# Sus scrofa PSP-I Major seminal plasma glycoprotein PSP-I [A0A286ZPA9]

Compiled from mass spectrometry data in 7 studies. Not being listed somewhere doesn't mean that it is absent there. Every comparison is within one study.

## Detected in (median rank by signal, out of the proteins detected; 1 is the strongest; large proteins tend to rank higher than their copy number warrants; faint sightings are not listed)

- sperm [#24 of 1500 (2 studies, 8 to 41)]
- sperm [#160 of 1700 (1 study)]

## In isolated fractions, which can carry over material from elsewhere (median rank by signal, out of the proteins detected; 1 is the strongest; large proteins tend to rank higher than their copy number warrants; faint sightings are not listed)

- seminal plasma, extracellular vesicles [#4 of 1500 (4 studies, 1 to 8)]